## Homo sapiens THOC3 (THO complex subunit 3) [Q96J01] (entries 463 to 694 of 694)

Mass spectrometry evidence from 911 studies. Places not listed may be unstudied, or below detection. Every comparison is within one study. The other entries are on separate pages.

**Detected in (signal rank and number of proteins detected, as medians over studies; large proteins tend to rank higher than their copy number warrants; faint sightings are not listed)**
NCI-H2030 cells [rank 3000 of 5600 (2 studies, 2700 to 3200)]
kidney tubular epithelial cells [rank 3800 of 9200 (1 study)]
MEL202 R625G-DEG cells [rank 3500 of 7900 (1 study)]
VCaP cells [rank 3200 of 6300 (2 studies, 3100 to 3200)]
MRC-5 cells (Homo sapiens with Simian adenovirus Y25 with Severe acute respiratory syndrome coronavirus 2) [rank 3100 of 5900 (1 study)]
exocrine pancreas [rank 3000 of 5800 (2 studies, 2700 to 3300)]
colon [rank 3000 of 5800 (2 studies, 2400 to 3700)]
KURAMOCHI cells [rank 2900 of 5100 (1 study)]
SU.86.86 cells [rank 3600 of 7900 (1 study)]
KGN cells [rank 2500 of 3800 (2 studies, 2200 to 2800)]
H4 cells [rank 2900 of 5100 (1 study)]
iPSC-derived midbrain dopaminergic neurons [rank 3300 of 6800 (2 studies, 3300 to 3400)]
coronary artery endothelial cells [rank 2800 of 4700 (3 studies, 2000 to 2900)]
MRC-5 cells [rank 3100 of 5900 (1 study)]
pleura [rank 3000 of 5500 (1 study)]
astrocytes [rank 3100 of 5600 (1 study)]
lung tumor [rank 3300 of 6600 (3 studies, 3100 to 3700)]
articular chondrocytes [rank 3500 of 7200 (1 study)]
WM239A cells [rank 3500 of 7200 (1 study)]
pluripotent stem cell-derived neurons [rank 2600 of 4100 (1 study)]
cardiac organoids [rank 2500 of 3700 (1 study)]
aortic endothelial cells [rank 3900 of 8600 (1 study)]
IGROV1 cells [rank 3000 of 5200 (1 study)]
NT2-D1 cells [rank 2900 of 4800 (1 study)]
hTERT RPE-1 cells [rank 3700 of 7800 (2 studies, 3600 to 3800)]
pancreatic islets [rank 3500 of 6900 (1 study)]
primary hepatocytes [rank 3100 of 5400 (2 studies, 3000 to 3200)]
valve interstitial cells [rank 3700 of 7600 (1 study)]
RPTEC/TERT1 cells [rank 2700 of 4000 (1 study)]
dermal fibroblasts [rank 3200 of 5800 (7 studies, 2000 to 3900)]
soleus muscle [rank 3200 of 5800 (1 study)]
brain endothelial cells [rank 3900 of 8500 (1 study)]
A549 cells (Homo sapiens with Influenza B virus) [rank 3100 of 5300 (1 study)]
transplanted colon organoids [rank 2900 of 4700 (1 study)]
cortical organoids [rank 3000 of 4900 (4 studies, 2200 to 3200)]
lung microvascular endothelial cells [rank 2900 of 4600 (1 study)]
granulosa cells [rank 3100 of 5200 (2 studies, 2500 to 3700)]
intermediate monocytes [rank 2800 of 4100 (1 study)]
cerebral cortex [rank 3400 of 6200 (2 studies, 3100 to 3600)]
LX-2 cells [rank 3700 of 7300 (2 studies, 2900 to 4500)]
stem cell-derived islets [rank 3000 of 4700 (1 study)]
colon goblet cells [rank 3600 of 6800 (1 study)]
pancreatic tumor [rank 4000 of 8200 (2 studies, 3500 to 4400)]
cardiac fibroblasts [rank 2800 of 3900 (1 study)]
A549 cells (Homo sapiens with Human adenovirus C serotype 5) [rank 3300 of 5600 (1 study)]
liver metastasis [rank 3700 of 7000 (1 study)]
Hs 578T cells [rank 3300 of 5600 (2 studies, 3200 to 3400)]
endothelial cells [rank 2900 of 4300 (1 study)]
HFFF2 cells [rank 3600 of 6700 (1 study)]
liver [rank 3400 of 5800 (4 studies, 1300 to 3600)]
JJN-3 cells [rank 4100 of 8400 (1 study)]
dental pulp stem cells [rank 3000 of 4400 (1 study)]
brain microvascular endothelial cells [rank 3300 of 5300 (3 studies, 2500 to 3500)]
oral squamous cell carcinoma [rank 3100 of 4600 (1 study)]
head and neck squamous cell carcinoma tumor [rank 4300 of 9200 (1 study)]
craniopharyngioma [rank 3300 of 5300 (1 study)]
HCT-15 cells [rank 3500 of 5900 (2 studies, 3100 to 3900)]
lung endothelial cells [rank 4300 of 8500 (1 study)]
synovial membrane [rank 3900 of 7000 (1 study)]
LGG275 astrocytoma cells [rank 3400 of 5300 (1 study)]
embryoid bodies [rank 3900 of 7200 (1 study)]
tonsil [rank 3300 of 5000 (1 study)]
jejunal enterocytes [rank 3700 of 6200 (1 study)]
liver endothelial cells [rank 4300 of 8400 (1 study)]
CD8+ CAR-T cells [rank 3700 of 6400 (1 study)]
HCCLM3 cells [rank 3600 of 5800 (1 study)]
foreskin fibroblasts [rank 3200 of 4800 (1 study)]
colorectal tumor [rank 4200 of 8000 (2 studies, 3900 to 4500)]
BT40 cells [rank 3200 of 4600 (1 study)]
SaOS-2 cells [rank 3900 of 7000 (1 study)]
breast [rank 3800 of 6600 (2 studies, 3100 to 4500)]
bladder cancer cell lines [rank 3300 of 4900 (1 study)]
SKOV3-IP1 cells [rank 3800 of 6300 (1 study)]
MD55A3 cells [rank 4200 of 7700 (1 study)]
pancreas [rank 3800 of 6200 (1 study)]
NCI-H929 cells [rank 4500 of 8500 (1 study)]
cardiac endothelial cells [rank 4500 of 8400 (1 study)]
kidney endothelial cells [rank 4500 of 8500 (1 study)]
HFF-1 cells (Homo sapiens with Human betaherpesvirus 5) [rank 3500 of 5100 (1 study)]
Mast97 cells [rank 4600 of 8700 (1 study)]
DKFZ-BT66 cells [rank 3800 of 5700 (1 study)]
kidney tubulointerstitium [rank 4100 of 6800 (1 study)]
jejunal mucosa [rank 4000 of 6400 (1 study)]
thoracic aorta [rank 4200 of 6800 (1 study)]
left ventricle [rank 4100 of 6700 (2 studies, 3700 to 4600)]
temporal cortex [rank 3700 of 5300 (1 study)]
intestinal epithelial cell monolayers [rank 3800 of 5500 (1 study)]
bone marrow mesenchymal stromal cells [rank 4000 of 5800 (1 study)]
MAST109 cells [rank 4900 of 8700 (1 study)]
liver spheroids [rank 4000 of 5900 (1 study)]
hepatic stellate cells [rank 4200 of 6400 (1 study)]
cultured adipocytes [rank 4100 of 6000 (1 study)]
blood outgrowth endothelial cells [rank 4800 of 8300 (1 study)]
KCNR cells [rank 5000 of 8700 (1 study)]
kidney [rank 4300 of 6400 (1 study)]
white matter [rank 4600 of 6900 (1 study)]

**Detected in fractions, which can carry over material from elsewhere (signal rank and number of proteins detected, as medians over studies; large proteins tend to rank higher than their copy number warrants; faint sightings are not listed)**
HAP1 cells, nucleus [rank 460 of 2400 (1 study)]
naive pluripotent stem cells, chromatin [rank 750 of 5600 (1 study)]
HEK293 cells, nucleoplasm [rank 620 of 3700 (2 studies, 300 to 940)]
Jurkat cells, extracellular vesicles [rank 660 of 3600 (1 study)]
HEK293 cells, chromatin [rank 770 of 4500 (1 study)]
IMR-90 cells, insoluble fraction [rank 1000 of 7300 (1 study)]
Huh7 cells, nucleus [rank 800 of 4200 (1 study)]
RPE1 cells, chromatin [rank 840 of 4600 (1 study)]
MIA PaCa-2 cells, culture medium [rank 640 of 2500 (1 study)]
U2OS cells, chromatin [rank 860 of 4400 (2 studies, 610 to 1100)]
K562 cells, NP-40-soluble fraction [rank 1000 of 5400 (1 study)]
HEK293T cells, extracellular vesicles [rank 960 of 4200 (1 study)]
SU-DHL-5 cells, chromatin [rank 940 of 3400 (1 study)]
HEK293 cells, Sarkosyl-soluble fraction [rank 960 of 3300 (1 study)]
HEK293F cells, nucleus [rank 1200 of 5100 (1 study)]
LAPC-4 cells, extracellular vesicles [rank 1500 of 5600 (1 study)]
fibroblasts, cytosol [rank 1500 of 6100 (1 study)]
iPSC-derived cardiac fibroblast matrix, decellularized extracellular matrix [rank 1500 of 5700 (1 study)]
fibroblasts, nucleus [rank 1700 of 6600 (1 study)]
fibroblasts, nucleus (Homo sapiens with Murine respirovirus) [rank 1700 of 6600 (1 study)]
fibroblasts, cytosol (Homo sapiens with Murine respirovirus) [rank 1600 of 5900 (1 study)]
Huh7 cells, cytoplasm [rank 1700 of 5700 (1 study)]
IMR-90 cells, soluble fraction [rank 1800 of 7100 (1 study)]

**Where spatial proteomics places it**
nucleus [NCI-H727 cells, Flp-In 293 cells, liver, HEK293 cells, SGBS preadipocytes, U2OS cells]

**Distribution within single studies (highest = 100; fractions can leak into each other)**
RKO cells 100, HT-29 cells 61, induced pluripotent stem cells 52
PLB-985 cells 100, HL-60 cells 85, KG-1a cells 61, KG-1 cells 55, down to NB4 cells 21
2102Ep cells 100, embryonic stem cells 25
induced pluripotent stem cells 100, HUVEC 40, iPSC-derived endothelial cells 37
HEK293T cells 100, Jurkat cells 92, CAL-33 cells 44, SK-N-AS cells 39
HEK293T cells 100, U2OS cells 54, HCT116 cells 54, RPE1 cells 41
SNU-182 cells 100, HuH-1 cells 72, Huh7 cells 60, HuH-6 cells 50, down to PLC/PRF/5 cells 26
A431 cells 100, Jurkat cells 93, BLM cells 85, K562 cells 76, down to NCI-H2030 cells 44
AsPC-1 cells 100, MIA PaCa-2 cells 96, Panc 10.05 cells 60, HPAC cells 48, down to PANC-1 cells 41
SNU-182 cells 100, HuH-1 cells 73, Huh7 cells 60, PH5CM-LTb1 cells 54, down to PLC/PRF/5 cells 26
CaOV3 cells 100, ES-2 cells 66, OVSAHO cells 66, NIH:OVCAR-3 cells 62, down to SK-OV-3 cells 35
fractions of neural stem cells: nucleus 100, cytosol 49, whole 42

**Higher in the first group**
primary B cells isolated from human peripheral blood and cultured | EBV infection (4 days) vs uninfected | 1.4-fold (n=3)
surgically resected breast tissue from patients with triple-negative breast cancer | triple-negative breast tumor vs matched adjacent non-tumor tissue | 1.6-fold (n=9)
extracellular vesicles isolated from the interstitium of human colon tissue | colon tumour vs non-tumour mucosa | 2.2-fold (n=10)
colon tissue from colorectal cancer patients | colorectal cancer tumor vs adjacent normal tissue | 1.6-fold (n=45)
crude chromatin fraction of human HEK293 cells | heat shock vs control | 2.9-fold (n=3)
crude chromatin fraction of human HEK293 cells | heat shock followed by recovery vs control | 2.2-fold (n=3)
urea-soluble insoluble fraction of human HEK293 cells transfected with huntingtin exon 1 constructs | Httex1 72Q vs Httex1 16Q | 5.7-fold (n=3)
extracellular vesicles from human HEK-293T cells | TSPAN2 overexpression vs CD63 overexpression | 1.6-fold (n=3)
human HEK293T cells | MG132 vs DMSO in cysteine-free medium | 1.7-fold (n=4)
polysomes isolated from human Huh7 cells | poliovirus (3 h) vs mock | 4.1-fold (n=3)
polysomes isolated from human Huh7 cells | poliovirus (4 h) vs mock | 4.1-fold (n=3)
human induced pluripotent stem cells 201B7 vs human dermal fibroblasts HDF1388 in culture | iPSC 201B7 vs parental dermal fibroblasts | 2.9-fold (n=3)
human induced pluripotent stem cells differentiated into keratinocytes in culture | passage 0 vs day 17 of differentiation | 1.5-fold (n=5)
liver tissue from patients with hepatocellular carcinoma | hepatocellular carcinoma tumor vs adjacent non-tumor tissue | 2.3-fold (n=124)
human MCF7 breast cancer cells | tamoxifen-resistant (TAMR) cells with 4-hydroxytamoxifen vs parental cells in normal medium | 1.6-fold (n=3)
laser-microdissected cells from formalin-fixed prostate tissue of a patient with signet ring cell carcinoma | signet ring carcinoma cells vs non-cancerous epithelial cells | 1.6-fold (n=3)
full-thickness skin biopsies from leg wounds of healthy older adults | 7 days after wounding vs 1 day after wounding | 1.3-fold (n=14)
human SUM159 breast cancer cells | MZ1-resistant vs parental | 1.9-fold (n=4)
human SW620 colorectal cancer cells | oxaliplatin vs untreated, both with OGT knockdown | 2.3-fold (n=3)

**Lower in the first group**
human A1847 ovarian cancer cells | dBET6-resistant vs parental | 1.5-fold (n=4)
primary human coronary artery endothelial cells cultured for 7 days | 1% O2 vs 20% O2 for 7 days | 1.7-fold (n=5)
cultured human cells | covalent PIN1 inhibitor CL41 vs DMSO | 1.4-fold (n=2)
human gingival fibroblasts cultured in vitro | HSV-1 infection 72 h vs 0 h | 1.6-fold (n=3)
human HT-1080 fibrosarcoma cells | miR-940 overexpression vs control pre-miR transfection | 2.2-fold (n=4)
human HT-1080 cells | PSTK knockout vs wild type, both treated with BSO | 1.9-fold (n=5)
human imBMEP-A immortalized bone marrow erythroid progenitor cells | day 7 vs day 0 of differentiation | 2-fold (n=8)
proliferative early-passage human IMR90 lung fibroblasts | Inflachromene (5 days) vs untreated | 1.6-fold (n=3)
proliferative early-passage human IMR90 lung fibroblasts | serum starvation (0.01% FBS, 1 day) vs complete medium | 1.5-fold (n=3)
human hiPSC-derived Ngn2-induced neurons vs human hiPSCs | Ngn2-induced neurons (18 days) vs hiPSCs | 1.6-fold (n=2)
H9 human embryonic stem cells differentiating into induced neurons by NGN2 induction | day 8 vs day 0 of neuronal differentiation | 1.4-fold (n=2)
human iPSC-derived NGN2-induced glial-free excitatory neurons (igNeurons) differentiated from iPSCs | 9 days of differentiation vs undifferentiated iPSCs | 5.7-fold (n=3)
human iPSC-derived cells carrying doxycycline-inducible NGN2, cultured feeder-free | day 7 of neuronal induction vs undifferentiated iPSCs | 2-fold (n=3)
human iPSC-derived cells carrying doxycycline-inducible NGN2, cultured feeder-free | day 14 of neuronal induction vs undifferentiated iPSCs | 2-fold (n=3)
human iPSC-derived cardiomyocytes | day 60 vs day 5 of maturation, cTnC D65A mutant | 7.7-fold (n=3)
human iPSC-derived endothelial cells vs human induced pluripotent stem cells | iPSC-derived endothelial cells (day 21) vs undifferentiated iPSCs | 2.4-fold (n=3)
human KOLF2.1J iPSCs differentiated into neurons in culture | day 7 of neuronal differentiation vs undifferentiated iPSCs | 1.8-fold (n=5)
human KOLF2.1J iPSCs differentiated into neurons in culture | day 10 of neuronal differentiation vs undifferentiated iPSCs | 1.5-fold (n=5)
human KOLF2.1J iPSCs differentiated into neurons in culture | day 14 of neuronal differentiation vs undifferentiated iPSCs | 1.8-fold (n=5)
human KOLF2.1J iPSCs differentiated into neurons in culture | day 21 of neuronal differentiation vs undifferentiated iPSCs | 1.8-fold (n=5)
human KOLF2.1J iPSCs differentiated into neurons in culture | day 28 of neuronal differentiation vs undifferentiated iPSCs | 3.1-fold (n=5)
human Ff-I01 iPSCs differentiated into hepatocyte-like cells in 2D culture | day 4 of differentiation vs day 0 iPSCs | 1.4-fold (n=2)
human Ff-I01 iPSCs differentiated into hepatocyte-like cells in 2D culture | day 9 of differentiation vs day 0 iPSCs | 1.5-fold (n=3)
human Ff-I01 iPSCs differentiated into hepatocyte-like cells in 2D culture | day 11 of differentiation vs day 0 iPSCs | 1.8-fold (n=3)
human Ff-I01 iPSCs differentiated into hepatocyte-like cells in 2D culture | day 13 of differentiation vs day 0 iPSCs | 1.9-fold (n=3)
human Ff-I01 iPSCs differentiated into hepatocyte-like cells in 2D culture | day 21 of differentiation vs day 0 iPSCs | 3.5-fold (n=3)
human jejunal enteroids derived from adult stem cells | apical-out suspension culture vs Matrigel culture, both in differentiation medium for 6 days | 2.8-fold (n=4)
formalin-fixed paraffin-embedded liver tissue from patients with hepatocellular carcinoma | lymphocyte-rich hepatocellular carcinoma vs adjacent normal tissue | 1.8-fold (n=13)
human LNCaP prostate cancer cells vs human RWPE-1 benign prostate epithelial cells | LNCaP prostate cancer cells vs benign RWPE-1 cells, both in MEM | 1.5-fold (n=3)
human LNCaP cells grown in charcoal-stripped serum medium | 10 nM R1881 vs ethanol vehicle | 1.7-fold (n=3)
human MCF10A cells | TGF-β1 (10 days) vs untreated | 1.4-fold (n=2)
human MDA-MB-231 breast cancer cells | palbociclib (7 days) vs DMSO, in serum-containing medium | 1.8-fold (n=2)
human MDA-MB-231 breast cancer cells | palbociclib (7 days) vs DMSO, serum-free medium for the last 24 h | 1.4-fold (n=3)
serum-free culture medium of human MDA-MB-231 breast cancer cells | palbociclib (7 days) vs DMSO | 1.3-fold (n=3)
primary human myotubes differentiated in culture from skeletal muscle myoblasts in serum-free medium | day 10 vs day 1 of differentiation, without IGF1 | 3.5-fold (n=4)
primary human myotubes differentiated in culture from skeletal muscle myoblasts in serum-free medium | day 10 vs day 1 of differentiation, with IGF1 | 11-fold (n=4)
human ReNcell neural stem cells differentiated into neurons | day 3 vs day 0 of neuronal induction, 2D culture | 1.3-fold (n=2)
human ReNcell neural stem cells differentiated into neurons | day 8 vs day 0 of neuronal induction, 2D culture | 1.5-fold (n=2)
human ReNcell neural stem cells differentiated into neurons | day 18 vs day 0 of neuronal induction, 2D culture | 1.6-fold (n=2)
human ReNcell neural stem cells differentiated into neurons | day 3 vs day 0 of neuronal induction, 3D culture | 1.4-fold (n=2)
human SH-SY5Y neuroblastoma cells | differentiated vs undifferentiated, wild type | 1.6-fold (n=3)
PMA-differentiated human THP-1 macrophages vs human THP-1 cells | PMA-differentiated M0 macrophages vs undifferentiated THP-1 monocytes | 1.5-fold (n=3)
human U251 glioblastoma cells under continuous temozolomide treatment | temozolomide for 6 days vs untreated | 1.7-fold (n=5)
human UM-Chor1 chordoma cells expressing Cas9 | TBXT-inhibiting DARPin D4 vs control DARPin E3_5, both with non-targeting sgRNA | 1.8-fold (n=3)
human WI-38 fibroblast cells | aging vs control | 1.9-fold

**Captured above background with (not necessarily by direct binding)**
anti-FLAG pull-downs from human AC16 cardiomyocytes | FLAG-PLIN5 pull-down vs FLAG-β-Gal pull-down | quantified only in PLIN5 wt IP (n=3)
anti-FLAG pull-downs from human AC16 cardiomyocytes | FLAG-PLIN5(Δ461-463) pull-down vs FLAG-β-Gal pull-down | quantified only in PLIN5 Δ461-463 IP (n=3)
BioID streptavidin pull-downs of BirA*-ARGLU1 from human Flp-In T-REx 293 cells vs streptavidin pull-downs of BirA* control from human Flp-In T-REx 293 cells | BirA*-ARGLU1 pull-down vs BirA* alone, both vehicle-treated | 15-fold (n=2)
streptavidin pull-downs from human HCT116 cells | RPN1-biotin pull-down vs untagged wild-type control, not cross-linked | 2.2-fold (n=2)
pull-downs from the cytoplasmic fraction of DSP-crosslinked human HEK293-F cells | anti-CCT3 IP vs mock IgG IP, cytoplasmic fraction | quantified only in cytoplasm CCT3 (n=4)
anti-FLAG pull-downs from human HEK293T cells transfected with FLAG-tagged YARS1 vs anti-FLAG pull-downs from human HEK293T cells transfected with FLAG tag only | FLAG-YARS1 pull-down vs FLAG tag alone | 4.8-fold (n=3)
anti-HA pull-downs from human HEK293T cells | HA-NS1 (F103/M106, G184) pull-down vs untransfected control | 2.2-fold (n=4)
streptavidin pull-downs from human HEK293T cells expressing miniTurbo | G4PID pull-down vs miniTurbo alone | 14-fold (n=3)
anti-Flag pull-downs from human HEK293T cells | Flag-p62 pull-down vs empty vector pull-down | 6-fold (n=3)
anti-HA pull-downs of the chromatin fraction from human U2OS SPT6-AID cells | HA-RPB3 pull-down vs untagged control pull-down | quantified only in HA-RPB3 control (n=3)
anti-GFP pull-downs from human U2OS cells | GFP-FAM134B pull-down vs GFP alone | quantified only in FAM134B DMSO (n=3)
streptavidin pull-downs from human U2OS Flp-In T-REx cells expressing TurboID fusions, induced with tetracycline for 24 h | TurboID-TAp53β pull-down vs TurboID alone | 3.3-fold (n=3)
streptavidin pull-downs from human U2OS Flp-In T-REx cells expressing TurboID fusions, induced with tetracycline for 24 h | TurboID-Δ133p53α pull-down vs TurboID alone | 2.6-fold (n=3)
immunoprecipitates from human U2OS cells | MCL1 pull-down vs control IgG, in control siRNA cells | 11-fold (n=3)
immunoprecipitates from human U2OS cells | MCL1 pull-down vs control IgG, in HUWE1 siRNA cells | quantified only in MCL1 IP, HUWE1 knockdown (n=3)

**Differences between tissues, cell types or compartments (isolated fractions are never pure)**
Homo sapiens | embryonal carcinoma cells vs foreskin fibroblasts | quantified only in EC cells (n=3)
Homo sapiens | blood outgrowth endothelial cells vs umbilical vein endothelial cells, both untreated | 1.7-fold lower (n=3)
Homo sapiens CD4+ T cells | nucleus vs cytosol, resting cells | 3.7-fold higher (n=3)
cortical brain tissue of healthy adult humans | isolated cerebral vessels vs bulk cortical tissue | 3.9-fold higher (n=4)
Homo sapiens cultured cells | nucleus vs cytoplasm in mock-infected cells | 12-fold higher (n=4)
Homo sapiens | foreskin fibroblasts vs H9 embryonic stem cells | 1.3-fold lower (n=3)
Homo sapiens foreskin fibroblasts | nuclear vs cytoplasmic fraction, mock-infected | 12-fold higher (n=3)
Homo sapiens HEK293F cells | nuclear fraction vs cytoplasmic fraction | 2.7-fold higher (n=4)
Homo sapiens | Huh-7 Lunet hepatoma cells vs HEK293 cells | 2-fold lower (n=4)
Homo sapiens | HUVECs vs iPSCs | 2.4-fold lower (n=3)
Homo sapiens | hiPS cells vs HEK293 cells, both carrying inducible KRAB-dCas9 | 2-fold lower (n=3)
Homo sapiens | KURAMOCHI vs CAOV3 cells | 1.8-fold lower (n=6)
sorted cells of the IDH1-mutant astrocytoma-derived line LGG275 after growth factor withdrawal | CD44-negative GLAST-negative oligodendrocyte-like cells vs CD44-positive GLAST-positive astrocyte-like cells | 1.7-fold higher (n=3)
human neural stem cells | nucleus vs whole cell input | 2.4-fold higher (n=4)
human neural stem cells | nucleus vs cytosol | 2-fold higher (n=4)
Homo sapiens | RKO cells vs iPSCs | 1.9-fold higher (n=3)

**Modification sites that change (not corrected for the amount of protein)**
S273 phosphorylation (Q96J01): human BL-2 Burkitt lymphoma cells | 30 min anti-IgM stimulation vs unstimulated, both with DMSO solvent | 1.6-fold higher (n=2)
S273 phosphorylation (Q96J01): human pancreatic ductal adenocarcinoma cells | copanlisib (24 h) vs vehicle control (24 h) | 1.7-fold higher (n=3)
S273 phosphorylation (Q96J01): human pancreatic ductal adenocarcinoma cells | copanlisib plus subasumstat (24 h) vs vehicle control (24 h) | 1.7-fold higher (n=3)
S308 phosphorylation (Q96J01): human BL-2 Burkitt lymphoma cells | 30 min anti-IgM stimulation vs unstimulated, both with DMSO solvent | 1.7-fold higher (n=2)
S351 phosphorylation (Q96J01): human PANC-1 pancreatic carcinoma cells | vvDD-IL2 vaccinia virus infection vs mock | 1.4-fold higher (n=4)